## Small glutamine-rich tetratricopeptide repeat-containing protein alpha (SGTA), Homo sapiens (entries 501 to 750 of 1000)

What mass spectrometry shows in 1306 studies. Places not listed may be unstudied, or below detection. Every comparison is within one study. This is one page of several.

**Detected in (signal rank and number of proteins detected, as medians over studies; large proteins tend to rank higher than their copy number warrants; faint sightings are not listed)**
  NB4 cells; rank 1700 of 4900 (2 studies, 1500 to 1800)
  bone marrow mesenchymal stem cells; rank 1300 of 2900 (2 studies, 1100 to 1400)
  right ventricle myocardium; rank 1200 of 2600 (1 study)
  olfactory neuroepithelial cells; rank 1300 of 2900 (1 study)
  IMR-32 cells; rank 1300 of 3200 (1 study)
  UPMD2 cells; rank 1300 of 3200 (1 study)
  OMM2.3 cells; rank 1400 of 3300 (1 study)
  CD4+CCR6+ T cells; rank 1700 of 5000 (1 study)
  gingival crevicular fluid (Homo sapiens with microbial community); rank 1200 of 2500 (1 study)
  temporal cortex; rank 1700 of 4800 (2 studies, 1600 to 1800)
  LN-229 cells; rank 1300 of 2900 (1 study)
  brain; rank 1600 of 4500 (4 studies, 1100 to 2000)
  midbrain organoids; rank 1600 of 4400 (2 studies, 500 to 2700)
  activated CD4+ T cells; rank 1400 of 3400 (1 study)
  oral squamous cell carcinoma tissue; rank 1000 of 1700 (1 study)
  prostate; rank 1200 of 2500 (3 studies, 1200 to 3200)
  MO3.13 cells; rank 1100 of 2000 (3 studies, 870 to 1100)
  high-grade glioma; rank 1400 of 3500 (2 studies, 1400 to 1500)
  blood platelets; rank 1200 of 2600 (4 studies, 1100 to 1700)
  tear fluid; rank 1300 of 2800 (2 studies, 1000 to 1500)
  amygdala; rank 1000 of 1700 (1 study)
  786-O cells; rank 1100 of 1900 (2 studies, 1000 to 1100)
  podocytes; rank 1200 of 2400 (1 study)
  glioblastoma primary cells; rank 1400 of 3200 (1 study)
  paraganglioma; rank 1500 of 3500 (1 study)
  prostate tumor orthograft (Homo sapiens with Mus musculus); rank 1400 of 3000 (1 study)
  neutrophils; rank 1400 of 3000 (5 studies, 320 to 2300)
  SU-DIPGXIII cells; rank 1300 of 2600 (1 study)
  UPMM2 cells; rank 1400 of 3000 (1 study)
  H4 cells; rank 1800 of 5100 (1 study)
  HFFF-TERT fibroblasts (Homo sapiens with human cytomegalovirus); rank 1900 of 5800 (1 study)
  D283 Med cells; rank 2400 of 9600 (1 study)
  peripheral blood leukocytes; rank 1600 of 4100 (1 study)
  SiHa cells (Homo sapiens with Human papillomavirus type 16); rank 1600 of 3900 (1 study)
  Huh7 cells (Homo sapiens with Dengue virus); rank 1100 of 1800 (1 study)
  TT cells; rank 2300 of 8100 (1 study)
  bone marrow leukemic blasts; rank 1200 of 2200 (1 study)
  CD4+ T cells; rank 2200 of 7700 (2 studies, 1000 to 3400)
  2102Ep cells; rank 1400 of 3200 (1 study)
  middle temporal gyrus; rank 1400 of 3200 (1 study)
  synovial membrane; rank 2100 of 7000 (1 study)
  blastocyst; rank 1900 of 5800 (1 study)
  SK-HEP-1 cells; rank 1500 of 3600 (1 study)
  skeletal muscle myotubes; rank 1500 of 3400 (2 studies, 1400 to 1600)
  ERα-CALUX cells; rank 1800 of 4700 (1 study)
  sensorimotor cortex; rank 1500 of 3200 (1 study)
  HPAC cells; rank 1700 of 4300 (2 studies, 1400 to 2000)
  SET-2 cells; rank 2000 of 5900 (1 study)
  Hs 766T cells; rank 1300 of 2400 (2 studies, 1100 to 1400)
  parietal cortex; rank 1600 of 3700 (1 study)
  seminal vesicle; rank 1100 of 1800 (1 study)
  UPMM3 cells; rank 1500 of 3200 (1 study)
  articular chondrocytes; rank 2200 of 7200 (1 study)
  NCI-H1650 cells; rank 1500 of 3300 (1 study)
  glioblastoma tumor; rank 1400 of 3100 (1 study)
  acute myeloid leukemia cells; rank 1700 of 4300 (1 study)
  induced regulatory T cells; rank 1500 of 3500 (1 study)
  RH36 cells; rank 1700 of 4300 (1 study)
  CHLA-266 cells; rank 1400 of 2700 (1 study)
  ReN-derived astrocytes; rank 1300 of 2300 (1 study)
  coronary artery smooth muscle cells; rank 1600 of 3600 (2 studies)
  heart; rank 1300 of 2400 (4 studies, 1100 to 2900)
  jejunal enteroids; rank 2200 of 6700 (1 study)
  NCI-H292 cells; rank 1200 of 2000 (1 study)
  SiHa cells; rank 1000 of 1400 (1 study)
  HPNE cells; rank 1900 of 4900 (1 study)
  T47D cells; rank 1600 of 3800 (7 studies, 1100 to 2900)
  BT12 cells; rank 1300 of 2400 (1 study)
  HFFF2 cells; rank 2200 of 6700 (1 study)
  CD8+ T cells; rank 1300 of 2500 (2 studies, 1200 to 1400)
  monocytes; rank 1400 of 2900 (4 studies, 650 to 1600)
  MDA-MB-436 cells; rank 1100 of 1600 (1 study)
  HSMM-C3 cells; rank 1700 of 4100 (1 study)
  pleura; rank 2000 of 5500 (1 study)
  urothelial tumoroids; rank 1700 of 3800 (1 study)
  RD cells (Homo sapiens with Enterovirus A71); rank 1400 of 2600 (1 study)
  ovary; rank 1600 of 3600 (2 studies, 1300 to 2000)
  HFF-1 cells; rank 1900 of 4700 (4 studies, 1700 to 2200)
  bronchial epithelial cells; rank 1800 of 4600 (2 studies, 1800 to 1900)
  naive T cells; rank 2000 of 5400 (1 study)
  A549-hACE2 cells (Homo sapiens with Severe acute respiratory syndrome coronavirus 2); rank 2200 of 6700 (1 study)
  placenta; rank 1200 of 2100 (2 studies, 1000 to 1400)
  OE19 cells; rank 1600 of 3200 (1 study)
  MDA-MB-435 cells; rank 1200 of 2000 (1 study)
  iPSC-derived astrocytes; rank 2300 of 6900 (3 studies, 1000 to 3400)
  IMR-90 cells; rank 2400 of 7500 (1 study)
  cultured breast cell line; rank 2300 of 6900 (1 study)
  Huh7 cells (Homo sapiens with MERS coronavirus); rank 2300 of 6900 (1 study)
  Ishikawa cells; rank 2000 of 5400 (2 studies, 910 to 3100)
  colon submucosa/wall; rank 1500 of 3000 (1 study)
  dermal microvascular endothelial cells; rank 2300 of 6700 (2 studies, 1500 to 3000)
  memory T cells; rank 2100 of 5500 (1 study)
  enteroids; rank 2200 of 6300 (1 study)
  SW1710 cells; rank 1400 of 2500 (1 study)
  SNU-387 cells; rank 2200 of 6300 (2 studies, 1100 to 3400)
  CD4+ CAR-T cells; rank 2000 of 5100 (1 study)
  KM12 cells; rank 2100 of 5500 (2 studies, 1600 to 2500)
  heart left ventricle; rank 1800 of 4300 (4 studies, 1200 to 2100)
  pelvis bone marrow; rank 2100 of 5500 (1 study)
  SW1463 cells; rank 2600 of 8600 (1 study)
  ascending colon; rank 1300 of 2300 (1 study)
  pancreatic tumor; rank 2600 of 8200 (2 studies, 2500 to 2600)
  THP-1 macrophages (Homo sapiens with Vaccinia virus); rank 2400 of 7200 (1 study)
  A549-hACE2 cells; rank 2300 of 6700 (1 study)
  colorectal tumor; rank 2000 of 5100 (4 studies, 1600 to 2200)
  foreskin fibroblasts; rank 1500 of 3000 (3 studies, 1300 to 1800)
  epidermis; rank 1200 of 1900 (1 study)
  iPSC-derived cardiac cells; rank 2300 of 6800 (1 study)
  bronchoalveolar lavage fluid; rank 1900 of 4600 (1 study)
  valve interstitial cells; rank 2500 of 7600 (1 study)
  alveolar type 2 epithelial cells; rank 1500 of 2600 (1 study)
  craniopharyngioma; rank 2100 of 5300 (1 study)
  cerebellum; rank 1800 of 3700 (5 studies, 1600 to 2600)
  liver metastasis; rank 2400 of 7000 (1 study)
  anus; rank 1500 of 2600 (1 study)
  skin; rank 2000 of 4700 (5 studies, 1200 to 2300)
  perirhinal cortex; rank 2000 of 4900 (1 study)
  type 2 skeletal muscle fibers; rank 1300 of 1900 (1 study)
  AML blasts; rank 2100 of 5000 (1 study)
  JJN-3 cells; rank 2700 of 8400 (1 study)
  limbal epithelial stem cells; rank 1900 of 4100 (1 study)
  Tig120 fibroblasts; rank 1800 of 3500 (1 study)
  HCCLM3 cells; rank 2300 of 5800 (1 study)
  bone marrow mesenchymal stromal cells; rank 2100 of 4800 (2 studies, 2000 to 2200)
  WI-38 cells; rank 1500 of 2500 (1 study)
  C-28/I2 cells; rank 1800 of 3800 (1 study)
  2-cell embryo; rank 2300 of 6100 (1 study)
  breast tumor; rank 1900 of 4100 (7 studies, 1500 to 4000)
  peripheral blood leukemia cells; rank 2300 of 5600 (3 studies, 1900 to 2400)
  NCI-H929 cells; rank 2800 of 8500 (1 study)
  jejunal mucosa; rank 2400 of 6400 (1 study)
  jejunal enterocytes; rank 2400 of 6200 (1 study)
  HCC1937 cells; rank 1900 of 4100 (1 study)
  myospheres; rank 1500 of 2500 (1 study)
  Huh7 cells (Homo sapiens with SARS coronavirus); rank 2400 of 6500 (1 study)
  KM12SM cells; rank 2500 of 6700 (1 study)
  mammary epithelial and breast cancer cell lines; rank 2000 of 4300 (1 study)
  iPSC-derived macrophages; rank 2000 of 4500 (4 studies, 1800 to 2100)
  Capan-2 cells; rank 1500 of 2400 (3 studies, 1300 to 2300)
  anterior lens capsule; rank 2300 of 5500 (1 study)
  peripheral blood AML blasts; rank 2300 of 5500 (1 study)
  trophectoderm stem cells; rank 1700 of 3000 (1 study)
  lung; rank 2300 of 5800 (5 studies, 200 to 2500)
  HFF-1 cells (Homo sapiens with Human betaherpesvirus 5); rank 2200 of 5100 (1 study)
  meibomian gland carcinoma cells; rank 1900 of 3800 (1 study)
  RC-K8 cells; rank 2700 of 7800 (1 study)
  CA1 region of hippocampus; rank 2300 of 5300 (1 study)
  head and neck squamous cell carcinoma tumor; rank 3000 of 9200 (1 study)
  aortic valve; rank 1900 of 3800 (1 study)
  stratum corneum; rank 1800 of 3500 (1 study)
  umbilical cord blood; rank 1500 of 2200 (1 study)
  endometrium; rank 2000 of 4000 (1 study)
  ovarian tumor; rank 2700 of 7300 (3 studies, 2400 to 2700)
  lymph node; rank 1400 of 2000 (1 study)
  NCI-H838 cells; rank 1800 of 3100 (1 study)
  skeletal muscle; rank 1700 of 2800 (8 studies, middle half 1100 to 2100)
  HPAF-II cells; rank 1900 of 3800 (2 studies, 1500 to 2400)
  ileum; rank 1900 of 3500 (1 study)
  colorectal adenoma; rank 2300 of 5200 (2 studies, 1700 to 2800)
  pelvis; rank 2300 of 5400 (1 study)
  colon organoids; rank 1800 of 3300 (3 studies, 1000 to 3200)
  LM3 cells; rank 2300 of 5300 (1 study)
  tumor interstitial fluid; rank 1500 of 2200 (1 study)
  vertebra bone marrow; rank 2400 of 5400 (1 study)
  adipose-derived stem cells; rank 1800 of 3100 (1 study)
  SGBS preadipocytes; rank 1600 of 2600 (1 study)
  iris; rank 1700 of 2800 (1 study)
  meningioma; rank 1500 of 2100 (1 study)
  peripheral blood mononuclear cells; rank 2500 of 6100 (4 studies, 1400 to 3400)
  OE33 cells; rank 2200 of 4600 (2 studies, 1900 to 2500)
  urinary bladder; rank 2200 of 4600 (1 study)
  macrophages; rank 2000 of 3900 (1 study)
  kidney; rank 1800 of 3000 (4 studies, 900 to 2100)
  colon mucosa; rank 2100 of 4200 (3 studies, 1700 to 2400)
  rectal cancer; rank 2100 of 4000 (1 study)
  breast cell lines; rank 1600 of 2300 (1 study)
  skull bone marrow; rank 2200 of 4300 (1 study)
  germinal vesicle oocytes; rank 2600 of 6000 (1 study)
  kidney cortex; rank 2300 of 4600 (2 studies, 1700 to 2800)
  oral squamous cell carcinoma; rank 2200 of 4600 (1 study)
  entorhinal cortex; rank 2300 of 4800 (1 study)
  blood; rank 1900 of 3400 (1 study)
  Burkitt lymphoma tumor; rank 2300 of 4900 (1 study)
  lung tumor; rank 2300 of 4700 (5 studies, 1200 to 3900)
  exocrine pancreas; rank 2500 of 5800 (2 studies, 1900 to 3200)
  cultured adipocytes; rank 2600 of 6000 (1 study)
  PC-3 and PC-3M cells; rank 1700 of 2600 (1 study)
  tonsil; rank 2400 of 5000 (1 study)
  testis; rank 2600 of 5700 (1 study)
  liver spheroids; rank 2600 of 5900 (1 study)
  adipocytes; rank 2100 of 3700 (2 studies, 1400 to 2800)
  occipital artery; rank 2200 of 4200 (1 study)
  KM12C cells; rank 2900 of 6800 (1 study)
  MDA-MB-231-LM2 cells; rank 2600 of 5600 (1 study)
  dermal lymphatic endothelial cells; rank 2400 of 4600 (1 study)
  vertebra; rank 2700 of 5700 (1 study)
  right atrial appendage; rank 2200 of 3900 (1 study)
  breast; rank 2900 of 6600 (2 studies, 2200 to 3600)
  temporal artery; rank 2300 of 4200 (1 study)
  hepatic stellate cells; rank 2800 of 6400 (1 study)
  Patu-T cells; rank 1900 of 2800 (1 study)
  thyroid gland; rank 2300 of 4100 (2 studies, 1800 to 2800)
  liver; rank 2500 of 4900 (11 studies, middle half 2200 to 2900)
  adrenal gland; rank 2800 of 6300 (3 studies, 1700 to 4000)
  pancreatic islets; rank 2600 of 5200 (2 studies, 1700 to 3500)
  KYSE-270 cells; rank 3300 of 8300 (1 study)
  HSC-6 cells; rank 2100 of 3200 (1 study)
  intestinal epithelial cell monolayers; rank 2700 of 5500 (1 study)
  myocardium; rank 1900 of 2800 (1 study)
  cardiac fibroblasts; rank 2300 of 3900 (1 study)
  LNCaP AI cells; rank 3000 of 6700 (1 study)
  HLE-B3 cells; rank 2500 of 4600 (1 study)
  MCF7-TR cells; rank 2100 of 3100 (1 study)
  CuFi-5 cells; rank 2200 of 3700 (1 study)
  fibroblasts (Homo sapiens with Human betaherpesvirus 5); rank 3100 of 6900 (1 study)
  Hs 578T cells; rank 2800 of 5600 (2 studies, 1800 to 3700)
  circulating osteoprogenitor cells; rank 2000 of 2900 (1 study)
  HFF-1 cells (Homo sapiens with Monkeypox virus); rank 2100 of 3000 (1 study)
  nasal epithelium ALI culture (Homo sapiens with Severe acute respiratory syndrome coronavirus 2); rank 2500 of 4300 (1 study)
  esophagus; rank 2900 of 5800 (3 studies, 1200 to 3000)
  HepAD38 cells; rank 2500 of 4400 (1 study)
  CD3+ T cells; rank 2100 of 3100 (1 study)
  nasal epithelium ALI culture; rank 2500 of 4300 (1 study)
  pheochromocytoma cells; rank 2300 of 3600 (1 study)
  colon; rank 2600 of 4600 (4 studies, 1300 to 3000)
  ovarian carcinoma; rank 2600 of 4400 (1 study)
  brown adipocytes; rank 2100 of 3100 (1 study)
  skull; rank 2800 of 5100 (1 study)
  blood neutrophils; rank 2500 of 4000 (6 studies, 1700 to 2800)
  iPSC-derived microglia; rank 3200 of 6700 (2 studies, 2200 to 4200)
  brainstem; rank 2500 of 4000 (1 study)
  exocrine pancreas parenchyma; rank 3000 of 5900 (1 study)
  TIG-3 cells; rank 3200 of 6700 (1 study)
  placenta barrier model; rank 3300 of 7000 (1 study)
  SU.86.86 cells; rank 3600 of 7900 (1 study)
  bone marrow stromal stem cells; rank 2400 of 3700 (1 study)
  kidney tubulointerstitium; rank 3300 of 6800 (1 study)
  kidney tubules; rank 2800 of 5000 (1 study)
  skin tumor; rank 3300 of 6500 (1 study)
  colon goblet cells; rank 3400 of 6800 (1 study)
  OV231 cells; rank 3600 of 7200 (1 study)
  451Lu cells; rank 2700 of 4000 (1 study)
  astrocytes (Homo sapiens with Severe acute respiratory syndrome coronavirus 2); rank 3200 of 5600 (1 study)
  pancreatic stroma; rank 3100 of 5300 (1 study)
  iPSC-derived endothelial cells; rank 3600 of 6700 (1 study)
  proximal tubular epithelial cells; rank 3500 of 6400 (1 study)
  transplanted colon organoids; rank 3600 of 6700 (1 study)
  pancreas; rank 3500 of 6300 (2 studies, 3400 to 3500)
  hepatocytes; rank 3000 of 4500 (1 study)
  astrocytes (Homo sapiens with Human immunodeficiency virus 1 with Severe acute respiratory syndrome coronavirus 2); rank 3500 of 5600 (1 study)